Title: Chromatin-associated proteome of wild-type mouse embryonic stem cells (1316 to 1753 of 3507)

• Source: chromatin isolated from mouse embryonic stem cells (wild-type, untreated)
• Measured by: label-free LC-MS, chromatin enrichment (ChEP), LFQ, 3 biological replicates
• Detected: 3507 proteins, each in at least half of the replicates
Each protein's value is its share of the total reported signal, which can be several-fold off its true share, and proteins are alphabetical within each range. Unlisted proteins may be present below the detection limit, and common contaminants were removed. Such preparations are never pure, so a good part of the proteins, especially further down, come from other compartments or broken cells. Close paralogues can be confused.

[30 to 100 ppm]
Gene name,Accession,Known location
2310022A10Rik,Q8R3Y5,
Aaas,P58742,nucleus and nuclear pore complex
Acat2,Q8CAY6,cytoplasm and cytosol
Actr8,Q8R2S9,nucleus and chromosome
Adar,Q99MU3,cytoplasm and nucleus
Adnp2,Q8CHC8,nucleus
Adsl,P54822,
Aff4,Q9ESC8,nucleus and chromosome
Afg2a,Q3UMC0,cytoplasm and mitochondrion
Agfg1,Q8K2K6,nucleus and cytoplasmic vesicle
Akap12,Q9WTQ5,cytoplasm and cytoskeleton
Akap8l,Q9R0L7,nucleus and pml body
Akr1b8,P45377,cytoplasm
Alkbh5,Q3TSG4,nucleus
Anapc4,Q91W96,nucleus
Ankrd11,E9Q4F7,nucleus
Anxa6,P14824,cytoplasm and melanosome
Ap1b1,O35643,cytoplasmic vesicle and clathrin-coated vesicle membrane
Ap2m1,P84091,cell membrane and membrane
Aprt,P08030,cytoplasm
Arf1/Arf3/Arf2,P84078,Golgi and synapse
Arf5,P84084,Golgi and cytoplasm
Arid1b,E9Q4N7,nucleus
Arid3b,Q9Z1N7,nucleus
Arid4a,F8VPQ2,nucleus
Armc6,Q8BNU0,
Arnt,P53762,nucleus
Aspscr1,Q8VBT9,endomembrane system and endoplasmic reticulum
Atad2b,E9Q166,
Atp6v1b2,P62814,apical cell membrane and melanosome
Atxn2l,Q7TQH0,membrane and cytoplasm
Aurka,P97477,cytoplasm and cytoskeleton
Bacc1,Q9DCT6,nucleus
Bag6,Q9Z1R2,cytoplasm and cytosol
Bard1,O70445,nucleus and cytoplasm
Baz1a,O88379,nucleus
Bicral,Q8CHH5,
Brd1,G5E8P1,nucleus and chromosome
Brd7,O88665,nucleus and chromosome
Brd8,Q8R3B7,nucleus
Brd9,Q3UQU0,nucleus
Brwd1,Q921C3,cytoplasm and nucleus
Bud23,Q9CY21,nucleus and nucleoplasm
Cactin,Q9CS00,nucleus and cytoplasm
Cand2,Q6ZQ73,nucleus
Capza2,P47754,
Carnmt1,Q80UY1,cytoplasm and cytosol
Cars1,Q9ER72,cytoplasm
Casp3,P70677,cytoplasm
Cbll1,Q9JIY2,nucleus and nucleoplasm
Ccdc137,Q8R0K4,chromosome
Ccdc25,Q78PG9,cell membrane and endomembrane system
Ccna2,P51943,nucleus and cytoplasm
Ccnl1,Q52KE7,nucleus and nucleoplasm
Cd2bp2,Q9CWK3,cytoplasm and nucleus
Cdc20,Q9JJ66,cytoplasm and cytoskeleton
Cdca5,Q9CPY3,nucleus and chromosome
Cdca7,Q9D0M2,nucleus and cytoplasm
Cdh1,P09803,cell junction and adherens junction
Cdk13,Q69ZA1,nucleus
Cdk2ap1,O35207,nucleus and chromosome
Cdkn2aip,Q8BI72,nucleus and nucleoplasm
Cenpc,P49452,nucleus and chromosome
Cenpu,Q8C4M7,cytoplasm and nucleus
Chd2,E9PZM4,nucleus
Chd7,A2AJK6,nucleus
Chlsn,Q9CXL3,secreted
Chmp4b,Q9D8B3,cytoplasm and cytosol
Chordc1,Q9D1P4,
Ckap2,Q3V1H1,cytoplasm and cytoskeleton
Clic4,Q9QYB1,cytoplasm and cytoskeleton
Clk1,P22518,nucleus
Clp1,Q99LI9,nucleus
Cmpk1,Q9DBP5,nucleus and cytoplasm
Cndp2,Q9D1A2,cytoplasm
Cog4,Q8R1U1,cytoplasm and cytosol
Copb2,O55029,cytoplasm and cytosol
Copg1,Q9QZE5,cytoplasm and cytosol
Cops6,O88545,cytoplasm and nucleus
Cops7a,Q9CZ04,cytoplasm and nucleus
Cpap,Q569L8,cytoplasm and cytoskeleton
Cpne3,Q8BT60,nucleus and cytoplasm
Creb1,Q01147,nucleus
Crebbp,P45481,cytoplasm and nucleus
Crip2,Q9DCT8,
Crkl,P47941,
Csde1,Q91W50,cytoplasm and stress granule
Csnk1e,Q9JMK2,cytoplasm and nucleus
Csnk2a2,O54833,nucleus and cytoplasm
Ctdspl2,Q8BG15,
Custos,Q3UY34,nucleus
Cwc25,Q9DBF7,nucleus
Cxxc1,Q9CWW7,nucleus
Cyfip1,Q7TMB8,cytoplasm and perinuclear region
Dars1,Q922B2,cytoplasm
Dcp1a,Q91YD3,cytoplasm and p-body
Dcps,Q9DAR7,cytoplasm and nucleus
Dctn2,Q99KJ8,cytoplasm and cytoskeleton
Ddi2,A2ADY9,cytoplasm and cytosol
Ddx11,Q6AXC6,nucleus and nucleolus
Ddx31,Q6NZQ2,nucleus and nucleolus
Ddx55,Q6ZPL9,nucleus and nucleoplasm
Ddx59,Q9DBN9,cytoplasm and nucleus
Dgcr8,Q9EQM6,nucleus and nucleolus
Dhx35,Q8K1G9,
Dnaaf5,B9EJR8,cytoplasm and cytoplasmic granule
Dnajc17,Q91WT4,cytoplasm and nucleus
Edc3,Q8K2D3,cytoplasm and p-body
Ehd1,Q9WVK4,recycling endosome membrane and early endosome membrane
Eif1ax,Q8BMJ3,cytoplasm
Eif2a,Q8BJW6,
Eif3f,Q9DCH4,cytoplasm
Eif3g,Q9Z1D1,cytoplasm and nucleus
Eif3h,Q91WK2,cytoplasm
Eif4e,P63073,cytoplasm and p-body
Eloa,Q8CB77,nucleus
Elob,P62869,nucleus
Eloc,P83940,nucleus
Emsy,Q8BMB0,nucleus
Esd,Q9R0P3,cytoplasm and cytoplasmic vesicle
Exosc1,Q9DAA6,nucleus and nucleolus
Exosc2,Q8VBV3,cytoplasm and nucleus
Exosc4,Q921I9,cytoplasm and nucleus
Exosc5,Q9CRA8,nucleus and nucleolus
Exosc6,Q8BTW3,cytoplasm and nucleus
Exosc8,Q9D753,cytoplasm and nucleus
Ezr,P26040,apical cell membrane and cell projection
Fabp5,Q05816,cytoplasm and nucleus
Faf1,P54731,nucleus
Fam32a,Q9CR80,nucleus
Fam76b,Q80XP8,nucleus
Fbxl19,Q6PB97,
Fcf1,Q9CTH6,nucleus and nucleolus
Firrm,Q3TQQ9,chromosome and centromere
Fkbp3,Q62446,nucleus
Flii,Q9JJ28,nucleus and cytoplasm
Fnbp4,Q6ZQ03,
Foxp4,Q9DBY0,nucleus
Fto,Q8BGW1,nucleus and cytoplasm
Gcfc2,Q8BKT3,nucleus and nucleoplasm
Gclm,O09172,
Gfpt2,Q9Z2Z9,
Gle1,Q8R322,nucleus and cytoplasm
Glod4,Q9CPV4,mitochondrion
Gm14305,A2BE23,
Gm3604,F6YL11,
Gnai2,P08752,cytoplasm and cytoskeleton
Golga4,Q91VW5,cytoplasm and Golgi
Golga5,Q9QYE6,Golgi
Gon4l,Q9DB00,nucleus
Got1,P05201,cytoplasm
Gpatch8,A2A6A1,
Gpi,P06745,cytoplasm and secreted
Gpx4,O70325,mitochondrion and cytoplasm
Gse1,Q3U3C9,
Gspt1,Q8R050,
Gsr,P47791,mitochondrion and cytoplasm
Gsta4,P24472,cytoplasm
Gstp1,P19157,cytoplasm and mitochondrion
Gtf2h1,Q9DBA9,nucleus
Gtf2h2,Q9JIB4,nucleus
H1f10,Q80ZM5,
Hira,Q61666,nucleus and pml body
Hltf,Q6PCN7,cytoplasm and nucleus
Hmbs,P22907,cytoplasm and cytosol
Hmgb3,O54879,nucleus and chromosome
Hmox1,P14901,endoplasmic reticulum
Hspa9,P38647,mitochondrion and nucleus
Hspbp1,Q99P31,
Iars1,Q8BU30,cytoplasm and cytosol
Ice2,Q3UZ18,nucleus
Ints12,Q9D168,nucleus
Ints14,Q8R3P6,nucleus
Ints8,Q80V86,nucleus and chromosome
Ipo8,Q7TMY7,cytoplasm and nucleus
Iqgap1,Q9JKF1,cell membrane and nucleus
Itga6,Q61739,cell membrane
Itgb1,P09055,cell membrane and cell projection
Kank2,Q8BX02,cytoplasm and mitochondrion
Kansl1,Q80TG1,nucleus and chromosome
Kansl2,Q8BQR4,nucleus and mitochondrion
Kansl3,A2RSY1,nucleus and mitochondrion
Kat8,Q9D1P2,nucleus and chromosome
Kdm4a,Q8BW72,nucleus
Kdm6a,O70546,nucleus
Kif18a,Q91WD7,cell projection and ruffle
Klf4,Q60793,nucleus and cytoplasm
Kmt2d,Q6PDK2,nucleus
Kpna1,Q60960,cytoplasm and nucleus
Krt8,P11679,cytoplasm and nucleus
Lancl1,O89112,cytoplasm and cell membrane
Lap3,Q9CPY7,cytoplasm
Lemd3,Q9WU40,nucleus
Lgals1,P16045,secreted and extracellular space
Llph,Q9D945,nucleus and nucleolus
Lsm4,Q9QXA5,nucleus
Mapre1,Q61166,cytoplasm and cytoskeleton
Mastl,Q8C0P0,cytoplasm and cytoskeleton
Max,P28574,nucleus and cell projection
Mcrs1,Q99L90,nucleus and nucleolus
Med12,A2AGH6,nucleus
Med14,A2ABV5,nucleus
Med15,Q924H2,cytoplasm and nucleus
Med23,Q80YQ2,nucleus
Med24,Q99K74,nucleus
Mepce,Q8K3A9,nucleus
Mideas,E9Q2I4,
Mis18bp1,Q80WQ8,nucleus and chromosome
Mms19,Q9D071,nucleus and cytoplasm
Mrfap1,Q9CQL7,nucleus and cytoplasm
Mtbp,Q8BJS8,
Mycn,P03966,nucleus
Myg1,Q9JK81,nucleus and nucleoplasm
Naa50,Q6PGB6,cytoplasm and nucleus
Naf1,Q3UMQ8,cytoplasm and nucleus
Nanog,Q80Z64,nucleus
Nckap1,P28660,cell membrane and cell projection
Ndc1,Q8VCB1,nucleus and nuclear pore complex
Nmral1,Q8K2T1,cytoplasm and perinuclear region
Nop10,Q9CQS2,nucleus and nucleolus
Nrdc,Q8BHG1,mitochondrion and cell projection
Nsf,P46460,cytoplasm
Nsmce1,Q9D720,nucleus and chromosome
Nsmce3,Q9CPR8,cytoplasm and nucleus
Nucks1,Q80XU3,nucleus and chromosome
Nudt16l1,Q8VHN8,nucleus
Nup210,Q9QY81,nucleus and nuclear pore complex
Oard1,Q8R5F3,nucleus and nucleoplasm
Ola1,Q9CZ30,cytoplasm and nucleus
P4hb,P09103,endoplasmic reticulum and melanosome
Pald1,P70261,cytoplasm and cytosol
Papolg,Q6PCL9,nucleus
Parg,O88622,nucleus
Paxip1,Q6NZQ4,nucleus and chromosome
Pcgf6,Q99NA9,nucleus
Pdap1,Q3UHX2,
Pdcd4,Q61823,nucleus and cytoplasm
Pdcd6,P12815,endoplasmic reticulum and cytoplasmic vesicle
Pdia4,P08003,endoplasmic reticulum and melanosome
Pdlim1,O70400,cytoplasm and cytoskeleton
Pfdn2,O70591,nucleus and cytoplasm
Pfkl,P12382,cytoplasm
Pfkp,Q9WUA3,cytoplasm
Phf20,Q8BLG0,nucleus
Phf8,Q80TJ7,nucleus and nucleolus
Pik3r4,Q8VD65,late endosome and cytoplasmic vesicle
Pin4,Q9CWW6,nucleus and nucleolus
Pitpnb,P53811,Golgi and endoplasmic reticulum
Pkp4,Q68FH0,cell junction and desmosome
Plekhf2,Q91WB4,early endosome membrane and endoplasmic reticulum
Plin3,Q9DBG5,lipid droplet and endosome membrane
Pole2,O54956,nucleus
Polr1c,P52432,nucleus and cytoplasm
Polr1f,Q78WZ7,nucleus and nucleolus
Polr2c,P97760,nucleus
Polr2g,P62488,nucleus
Polr3b,P59470,nucleus and cytoplasm
Pou2f1,P25425,nucleus
Ppat,Q8CIH9,
Pphln1,Q8K2H1,nucleus and cytoplasm
Ppie,Q9QZH3,nucleus
Ppp2r2a,Q6P1F6,
Ppp4c,P97470,cytoplasm and nucleus
Ppp4r2,Q0VGB7,cytoplasm and cytoskeleton
Pqbp1,Q91VJ5,nucleus and cytoplasmic granule
Prcc,Q9EQC8,
Prdm2,A2A7B5,
Prep,Q9QUR6,cytoplasm
Prmt3,Q922H1,cytoplasm and cytosol
Prmt5,Q8CIG8,cytoplasm and nucleus
Prmt7,Q922X9,cytoplasm and cytosol
Prpf39,Q8K2Z2,nucleus
Prph,P15331,cytoplasm and cytoskeleton
Prr12,E9PYL2,nucleus and postsynaptic density
Prrc2c,Q3TLH4,cytoplasm and stress granule
Psma1,Q9R1P4,cytoplasm and nucleus
Psma4,Q9R1P0,cytoplasm and nucleus
Psma5,Q9Z2U1,cytoplasm and nucleus
Psma6,Q9QUM9,cytoplasm and nucleus
Psmd14,O35593,
Psmd6,Q99JI4,
Psmd7,P26516,
Psmd8,Q9CX56,
Psme4,Q5SSW2,cytoplasm and cytosol
Ptbp2,Q91Z31,nucleus
Ptbp3,Q8BHD7,
Q3TQI7,Q3TQI7,nucleus and chromosome
Rab14,Q91V41,recycling endosome and early endosome membrane
Rab7a,P51150,cytoplasmic vesicle and phagosome membrane
Rad18,Q9QXK2,nucleus and cytoplasm
Rad51,Q08297,nucleus and cytoplasm
Rad54l,P70270,nucleus
Rad54l2,Q99NG0,nucleus
Rai14,Q9EP71,cytoplasm and cytoskeleton
Ranbp1,P34022,
Ranbp17,Q99NF8,cytoplasm and nucleus
Rbfox2/Rbfox1,Q8BP71,nucleus and cytoplasm
Rbm12b2,Q66JV4,
Rbm33,Q9CXK9,nucleus and cytoplasm
Rbx1,P62878,cytoplasm and nucleus
Recql5,Q8VID5,nucleus and nucleoplasm
Rfx1,P48377,nucleus
Rhoa,Q9QUI0,cell membrane and cytoplasm
Riox1,Q9JJF3,nucleus and nucleolus
Rlf,A2A7F4,
Rnaseh2a,Q9CWY8,nucleus
Rnaseh2b,Q80ZV0,nucleus
Rnf113a1,Q8R3P8,
Rpa3,Q9CQ71,nucleus
Rpl21,O09167,cytoplasm and cytosol
Rpl22,P67984,cytoplasm
Rpl28,P41105,cytoplasm
Rpl32,P62911,cytoplasm
Rpl35,Q6ZWV7,cytoplasm
Rpl9,P51410,cytoplasm
Rpp30,O88796,nucleus and nucleolus
Rpp38,Q80UU2,nucleus and nucleolus
Rprd1a,Q8VDS4,nucleus
Rps2,P25444,cytoplasm and nucleus
Rps23,P62267,cytoplasm and cytosol
Rps24,P62849,cytoplasm and nucleus
Rps27l,Q6ZWY3,
Rps28,P62858,cytoplasm and cytosol
Rpusd2,Q149F1,
Rrm1,P07742,cytoplasm
Rrp36,Q3UFY0,nucleus and nucleolus
Rtf2,Q99K95,chromosome
Rxrb,P28704,nucleus and cytoplasm
Saal1,Q9D2C2,nucleus
Sap30bp,Q02614,nucleus
Sars1,P26638,cytoplasm and nucleus
Scaf1,Q5U4C3,nucleus
Scaf4,Q7TSH6,nucleus
Sec13,Q9D1M0,cytoplasmic vesicle and copii-coated vesicle membrane
Sec16a,E9QAT4,endoplasmic reticulum and Golgi
Sec24c,G3X972,
Sephs1,Q8BH69,cell membrane and nucleus
Septin11,Q8C1B7,cytoplasm and cytoskeleton
Septin2,P42208,cytoplasm and cytoskeleton
Septin7,O55131,cytoplasm and chromosome
Serpinb6,Q60854,cytoplasm
Sf3b4,Q8QZY9,nucleus
Sfn,O70456,cytoplasm and nucleus
Sfswap,Q3USH5,nucleus
Sgk1,Q9WVC6,cytoplasm and nucleus
Shprh,Q7TPQ3,
Skp1,Q9WTX5,
Slc25a5,P51881,mitochondrion and membrane
Slu7,Q8BHJ9,nucleus and cytoplasm
Smarcal1,Q8BJL0,nucleus
Smarcd2,Q99JR8,nucleus
Smyd5,Q3TYX3,cytoplasm
Snapc4,Q8BP86,nucleus
Snip1,Q8BIZ6,nucleus
Snrpf,P62307,cytoplasm and cytosol
Sod1,P08228,cytoplasm and nucleus
Sp1,O89090,nucleus and cytoplasm
Srsf4,Q8VE97,nucleus
Stmn2,P55821,cytoplasm and perinuclear region
Suds3,Q8BR65,nucleus
Sun2,Q8BJS4,nucleus and endosome membrane
Surf2,P09926,
Syf2,Q9D198,nucleus
Taf1c,Q6PDZ2,nucleus and nucleolus
Taf2,Q8C176,nucleus
Taf4,E9QAP7,
Taf5l,Q91WQ5,nucleus
Taf6l,Q8R2K4,nucleus
Taf7,Q9R1C0,nucleus
Taf9,Q8VI33,nucleus
Tasor2,Q5DTT3,
Tbcb,Q9D1E6,cytoplasm and cytoskeleton
Tbx3,P70324,nucleus
Tdp1,Q8BJ37,nucleus and cytoplasm
Tdp2,Q9JJX7,nucleus and pml body
Terf2,O35144,nucleus and chromosome
Terf2ip,Q91VL8,nucleus and cytoplasm
Tfrc,Q62351,cell membrane and melanosome
Thumpd3,P97770,cytoplasm
Thyn1,Q91YJ3,nucleus
Tigar,Q8BZA9,cytoplasm and nucleus
Tle4,Q62441,nucleus
Tlk2,O55047,nucleus and nucleoplasm
Tma16,Q9CR02,nucleus
Tns1,E9Q0S6,cell surface and cell junction
Toe1,Q9D2E2,nucleus and nucleolus
Tonsl,Q6NZL6,nucleus and chromosome
Tox4,Q8BU11,nucleus and chromosome
Trim25,Q61510,cytoplasm and stress granule
Trim27,Q62158,nucleus and cytoplasm
Trim71,Q1PSW8,cytoplasm and p-body
Trip11,E9Q512,
Trnt1,Q8K1J6,mitochondrion and cytoplasm
Trp53,Q80ZA1,
Ttk,P35761,
Tut1,Q8R3F9,nucleus and nucleolus
Txndc17,Q9CQM5,cytoplasm
Ubap2l,Q80X50,nucleus and chromosome
Ube2s,Q921J4,
Ubn2,Q80WC1,
Ubqln4,Q99NB8,nucleus and cytoplasm
Ubr4,A2AN08,cytoplasm and cytoskeleton
Uchl1,Q9R0P9,cytoplasm and endoplasmic reticulum
Uchl3/Uchl4,Q9JKB1,cytoplasm
Ufd1,P70362,nucleus and cytoplasm
Ugdh,O70475,
Urod,P70697,cytoplasm and cytosol
Usp15,Q8R5H1,cytoplasm and nucleus
Usp24,B1AY13,
Usp34,Q6ZQ93,
Usp4,P35123,cytoplasm and nucleus
Utp23,Q9CX11,nucleus and nucleolus
Utrn,E9Q6R7,
Vasp,P70460,cytoplasm and cytoskeleton
Vcpip1,Q8CDG3,nucleus and cytoplasm
Vps35,Q9EQH3,cytoplasm and membrane
Vps4b,P46467,late endosome membrane
Wac,Q924H7,nucleus
Wdr55,Q9CX97,nucleus and nucleolus
Wdtc1,Q80ZK9,
Yeats2,Q3TUF7,nucleus
Yeats4,Q9CR11,nucleus
Ywhab,Q9CQV8,cytoplasm and melanosome
Zfc3h1,B2RT41,
Zfp384,E9QAR6,
Zfp808,B8JJZ4,
Zfp930,F6YAM1,
Zfp936,F6QN44,
Zmiz2,Q8CIE2,nucleus
Zmym3,Q9JLM4,nucleus
Znf280c,Q6P3Y5,nucleus
Znf318,Q99PP2,nucleus
Znf326,O88291,nucleus
Znf48,Q3US17,nucleus
Znf593,Q9DB42,nucleus and nucleolus
Znf609,Q8BZ47,nucleus
Znf830,Q8R1N0,nucleus and chromosome
Znhit3,Q9CQK1,cytoplasm and nucleus